Title: Homo sapiens CSPP1 (Centrosome and spindle pole-associated protein 1) [Q1MSJ5]

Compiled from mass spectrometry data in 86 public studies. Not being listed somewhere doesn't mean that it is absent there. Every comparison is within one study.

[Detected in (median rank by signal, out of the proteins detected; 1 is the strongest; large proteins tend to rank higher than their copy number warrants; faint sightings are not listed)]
- alveoli; rank 590 of 1400 (1 study)
- heart left ventricle; rank 1300 of 2500 (1 study)
- hCMEC/D3 cells; rank 1500 of 3200 (1 study)
- KBM-7 cells; rank 2500 of 7500 (1 study)
- RC-K8 cells; rank 3400 of 7800 (1 study)
- NCI-H929 cells; rank 3500 of 8500 (1 study)
- MEL202 R625G-DEG cells; rank 3500 of 7900 (1 study)
- OVCAR-8 cells; rank 3300 of 6600 (1 study)
- JJN-3 cells; rank 3700 of 8400 (1 study)
- cancer cell lines; rank 3500 of 7300 (1 study)
- nasal epithelium ALI culture; rank 2800 of 4300 (1 study)
- nasal epithelium ALI culture (Homo sapiens with Severe acute respiratory syndrome coronavirus 2); rank 2900 of 4300 (1 study)
- RKO cells; rank 3700 of 7000 (1 study)
- MDA-MB-231 cells; rank 4200 of 8600 (2 studies, 3400 to 5000)
- BT-549 cells; rank 4000 of 7500 (1 study)
- NALM-6 cells; rank 4200 of 8100 (1 study)
- THP-1 cells; rank 3600 of 5700 (2 studies, 2400 to 4700)
- D283 Med cells; rank 4700 of 9600 (1 study)
- K562 cells; rank 4200 of 7100 (7 studies, 2900 to 5000)
- HT-29 cells; rank 4200 of 7100 (2 studies, 4100 to 4400)
- U-937 cells; rank 3900 of 5800 (1 study)
- Flp-In T-REx 293 cells; rank 4700 of 8300 (1 study)
- 22Rv1 cells; rank 4400 of 7300 (1 study)
- MM.1S cells; rank 4700 of 8300 (1 study)
- KM12L4a cells; rank 3900 of 5600 (1 study)
- HCT116 cells; rank 4600 of 7600 (8 studies, middle half 4300 to 5000)
- induced pluripotent stem cells; rank 4500 of 7100 (1 study)
- fibroblasts (Homo sapiens with Human betaherpesvirus 5); rank 4500 of 6900 (1 study)
- PANC-1 cells; rank 5000 of 7800 (1 study)
- NCI-H660 cells; rank 5500 of 9500 (1 study)
- Ishikawa cells; rank 4700 of 6800 (1 study)
- Huh7 cells; rank 5900 of 10000 (2 studies, 5200 to 6500)
- 1321N1 cells; rank 6000 of 11000 (1 study)
- A375 cells; rank 5200 of 7900 (2 studies, 4100 to 6300)
- LS180 cells; rank 6200 of 11000 (1 study)
- HT-1080 cells; rank 5700 of 8900 (1 study)
- Flp-In 293 cells; rank 5300 of 7700 (1 study)
- OCI-Ly1 cells; rank 5400 of 7900 (1 study)
- HMC3 cells; rank 5500 of 8200 (1 study)
- HEK293 cells; rank 6100 of 9800 (2 studies, 5900 to 6400)
- HEK293 Flp-In cells; rank 5800 of 8400 (1 study)
- embryoid bodies; rank 6300 of 9500 (1 study)
- A549 cells (Homo sapiens with Influenza A virus); rank 6000 of 8600 (1 study)
- embryonic stem cells; rank 6100 of 9000 (1 study)
- SK-MEL-28 cells; rank 7200 of 11000 (1 study)
- MDA-MB-468 cells; rank 7500 of 11000 (1 study)

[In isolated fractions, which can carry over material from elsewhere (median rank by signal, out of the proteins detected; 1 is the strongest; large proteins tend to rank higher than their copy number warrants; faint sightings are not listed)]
- KE-37 cells, centrosomes; rank 500 of 3000 (1 study)
- HEK293T cells, microsomes; rank 1100 of 5600 (1 study)

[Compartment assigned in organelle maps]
- nucleus (UniProt gives cytoplasm and cytoskeleton); NCI-H1568 cells, NCI-H1975 cells, NCI-H2009 cells
- nucleosol (UniProt gives cytoplasm and cytoskeleton); HCC827 cells, NCI-H322 cells
- centrosome; HEK293 cells

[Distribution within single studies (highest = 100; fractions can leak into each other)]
- haematopoietic and lymphoid cancer cell lines 100, endometrium cancer cell lines 82, ovary cancer cell lines 71, pancreas cancer cell lines 71, down to thyroid cancer cells 34
- BT-549 cells 100, HCC1937 cells 69, HCC1569 cells 60, HCC1187 cells 59, down to MCF7 cells 39
- BT-549 cells 100, HCC1937 cells 78, HCC1599 cells 59, MDA-MB-468 cells 56, down to SUM185PE cells 37
- fractions of HEK293T cells: microsomes 100, whole 64, SEC61b-positive ER membrane vesicles 55

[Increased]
- thalidomide-degrader-resistant vs parental, in human A1847 ovarian cancer cells: 1.7x (n=4)
- MLN4924 vs DMSO in complete medium, in human HEK293T cells: 1.8x (n=4)
- MLN4924 vs DMSO in cysteine-free medium, in human HEK293T cells: 1.7x (n=4)
- day 9 of differentiation vs day 0 iPSCs, in human Ff-I01 iPSCs differentiated into hepatocyte-like cells in 2D culture: 1.7x (n=3)
- day 11 of differentiation vs day 0 iPSCs, in human Ff-I01 iPSCs differentiated into hepatocyte-like cells in 2D culture: 2.1x (n=3)
- ATP6V1E1 knockdown vs non-targeting control, in lysosomes isolated by Lyso-IP from human K562 CRISPRi cells (total lysosomal extract): 2.2x (n=3)
- 5 uM brequinar (7 days) vs DMSO, in human PaTu-8902 pancreatic cancer cells: 1.3x (n=3)

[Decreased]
- gefitinib (48 h) vs untreated, both with control siRNA, in human A431 epidermoid carcinoma cells: 1.3x (n=3)
- gefitinib-resistant HCC827/GR vs parental HCC827, in human HCC827 lung adenocarcinoma cells: quantified only in HCC827 parental (n=3)
- DMAC1 knockout vs wild type, in human HEK293T cells: 1.9x (n=3)
- NDUFAF1 knockout vs wild type, in human HEK293T cells: 1.8x (n=3)
- NDUFB3 knockout vs wild type, in human HEK293T cells: 2.3x (n=3)
- narciclasine (24 h) vs DMSO, in human HMC3 microglial cells: 2.7x (n=3)
- PHD2 and GSTP1 double knockout vs control, in human HT29 colorectal cancer cells: 1.5x (n=3)
- pitavastatin (24 h) vs DMSO, in BRAF-inhibitor resistant cells, in human K029A melanoma cells: 1.3x (n=3)
- palbociclib (7 days) vs DMSO, in serum-containing medium, in human MDA-MB-231 breast cancer cells: 2.6x (n=2)
- palbociclib (7 days) vs DMSO, serum-free medium for the last 24 h, in human MDA-MB-231 breast cancer cells: 2.3x (n=3)
- RMC-7977 (168 h) vs DMSO, in human PANC-1 pancreatic cancer cells: 1.9x (n=3)
- 5 uM brequinar (24 h) vs DMSO, in human PaTu-8988T pancreatic cancer cells: 2.4x (n=3)
- compound T (48 h) vs DMSO, in human PC3 cells: 1.9x (n=3)
- ZNF217 knockout vs wild type, in human RC-K8 lymphoma cell clones: 1.4x (n=4)
- CTCF degradation by IAA (24 h) vs untreated, in human SEM B-cell acute lymphoblastic leukemia cells carrying an auxin-inducible degron on CTCF: 1.4x (n=3)
- CTCF degradation by IAA (48 h) vs untreated, in human SEM B-cell acute lymphoblastic leukemia cells carrying an auxin-inducible degron on CTCF: 1.6x (n=3)
- hypoxia vs normoxia, both at pH 6.4, in human SW1222 colorectal cancer cells: 4.6x (n=3)
- acidic pH 6.4 vs pH 7.4, both in hypoxia, in human SW1222 colorectal cancer cells: 2.7x (n=3)

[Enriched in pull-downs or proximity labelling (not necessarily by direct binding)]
- anti-IGF2BP3 pull-down vs control IgG, DMSO vehicle, in anti-IGF2BP3 or control IgG immunoprecipitates from human HCT116 cells: 36x (n=3)
- anti-IGF2BP3 pull-down vs control IgG, tunicamycin, in anti-IGF2BP3 or control IgG immunoprecipitates from human HCT116 cells: 62x (n=3)
- anti-IGF2BP3 pull-down with RNase wash vs control IgG, DMSO vehicle, in anti-IGF2BP3 or control IgG immunoprecipitates from human HCT116 cells: 47x (n=3)
- PSMA4-miniTurbo pull-down vs miniTurbo-only control pull-down, both untreated, in streptavidin pull-downs of biotinylated proteins from human HEK293 (Flp-In T-REx) cells expressing PSMA4-miniTurbo vs streptavidin pull-downs of biotinylated proteins from human HEK293 (Flp-In T-REx) cells expressing miniTurbo alone: 3x (n=4)
- N-terminal BirA-PAX3-FOXO1 proximity labelling vs BirA alone, in streptavidin pull-downs of biotinylated proteins from human HEK293T cells: quantified only in N-BirA PAX3-FOXO1 (n=4)
- APEX2-HspB2 with equimolar HspB3 vs APEX2-NLS control, in streptavidin pull-downs of biotinylated proteins from human HEK293T cells: 2.5x (n=2)
- TurboID::SQSTM1 pull-down vs TurboID alone, in streptavidin pull-downs of biotinylated proteins from human HEK-293T cells transduced with lentiviral constructs: 19x (n=4)
- APEX2-ULK1-K46I vs APEX2 alone, both tethered to mitochondria, in APEX2 proximity-labelling streptavidin pull-downs from human U2OS Flp-In T-REx cells expressing mitochondria-anchored FRB-FIS1: 2.9x (n=3)

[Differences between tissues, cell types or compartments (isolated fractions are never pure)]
- FOXJ1-positive vs FOXJ1-negative epithelium, in laser-microdissected epithelial cells from human fallopian tube lesions and high-grade serous carcinoma: 2x higher (n=25)
- fibroblastic foci vs IPF alveoli, in laser-capture microdissected formalin-fixed lung tissue from humans: 12x lower (n=12)
- microsomes vs cell lysate, in human HEK293T cells expressing cleavable epitope-tagged REEP5: 1.4x higher (n=3)
- microsomes vs cell lysate, in human HEK293T cells expressing cleavable epitope-tagged SEC61b: 1.5x higher (n=3)
- RKO cells vs iPSCs, in Homo sapiens: 1.5x higher (n=3)

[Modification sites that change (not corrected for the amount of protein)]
- S1207 phosphorylation (Q1MSJ5): vvDD-IL2 vaccinia virus infection vs mock, in human PANC-1 pancreatic carcinoma cells: 1.6x higher (n=4)
- S31 phosphorylation (Q1MSJ5): DYRK1A(WT)-SFB overexpression vs parental, in human RPE-1 retinal pigment epithelial cells: 1.5x lower (n=4)
- S459 phosphorylation (Q1MSJ5): MRTX1257 (24 h) vs DMSO, in human NCI-H358 lung cancer cells: 1.8x lower (n=4)
- S459 phosphorylation (Q1MSJ5): copanlisib plus subasumstat (24 h) vs vehicle control (24 h), in human pancreatic ductal adenocarcinoma cells: 1.5x lower (n=3)
- S459 phosphorylation (Q1MSJ5): 4 days vs 0 min of differentiation, in human pluripotent stem cells differentiating into cerebral organoids: 1.5x lower (n=4)
- S459 phosphorylation (Q1MSJ5): 8 days vs 0 min of differentiation, in human pluripotent stem cells differentiating into cerebral organoids: 1.6x lower (n=4)
- S527 phosphorylation (Q1MSJ5): 10% serum (10 min) vs untreated, in human BT-474 cells: 2.3x higher (n=4)
- S527 phosphorylation (Q1MSJ5): 10% serum (10 min) vs untreated, in human cardiac myocytes (HCM) in culture: 3.1x higher (n=4)
- S527 phosphorylation (Q1MSJ5): 10% serum (10 min) vs untreated, in human DLD-1 cells: 4.3x higher (n=4)
- S527 phosphorylation (Q1MSJ5): 10% serum (10 min) vs untreated, in human HaCaT cells: 3.4x higher (n=4)
- S527 phosphorylation (Q1MSJ5): Salmonella infection (30 min) vs uninfected, in human HCT116 cells: 2.3x higher (n=3)
- S527 phosphorylation (Q1MSJ5): Salmonella infection for 2 h vs 30 min, in human HCT116 cells: 1.8x lower (n=3)
- S77 phosphorylation (Q1MSJ5): 30 min anti-IgM stimulation vs unstimulated, both with DMSO solvent, in human BL-2 Burkitt lymphoma cells: 1.9x higher (n=2)
- S901 phosphorylation (Q1MSJ5): Salmonella infection (30 min) vs uninfected, in human HCT116 cells: 1.8x higher (n=3)
- S901 phosphorylation (Q1MSJ5): 10% serum (10 min) vs untreated, in human ML-1 cells: 1.5x higher (n=4)
- S901 phosphorylation (Q1MSJ5): brigatinib (2.5 µM, 24 h) vs untreated, in human OVCAR-8 ovarian cancer cells: 1.6x lower (n=3)
- S901 phosphorylation (Q1MSJ5): LB-100 (4 µM, 12 h) vs untreated, in human SW-480 colorectal adenocarcinoma cells: 2.2x higher (n=4)
- S920 phosphorylation (Q1MSJ5): SARS-CoV-2 infection (24 h) vs mock, in human A549-ACE2 cells: 1.6x lower (n=3)
- S920 phosphorylation (Q1MSJ5): 10% serum (10 min) vs untreated, in human cardiac myocytes (HCM) in culture: 2x lower (n=4)
- S920 phosphorylation (Q1MSJ5): 10% serum (10 min) vs untreated, in human HaCaT cells: 2x lower (n=4)
- S920 phosphorylation (Q1MSJ5): Salmonella infection (30 min) vs uninfected, in human HCT116 cells: 2x lower (n=3)
- S920 phosphorylation (Q1MSJ5): 10% serum (10 min) vs untreated, in human MIA PaCa-2 cells: 2.2x lower (n=4)
- S966 phosphorylation (Q1MSJ5): MRTX1257 (24 h) vs DMSO, in human NCI-H358 lung cancer cells: 1.6x lower (n=4)
- S966 phosphorylation (Q1MSJ5): 10% serum (10 min) vs untreated, in human HaCaT cells: 2.2x lower (n=4)
- S966 phosphorylation (Q1MSJ5): DYRK1A(WT)-SFB overexpression vs parental, in human RPE-1 retinal pigment epithelial cells: 1.6x lower (n=4)
- S966 phosphorylation (Q1MSJ5): kinase-dead DYRK1A(K188R)-SFB vs wild-type DYRK1A-SFB overexpression, in human RPE-1 retinal pigment epithelial cells: 1.4x higher (n=4)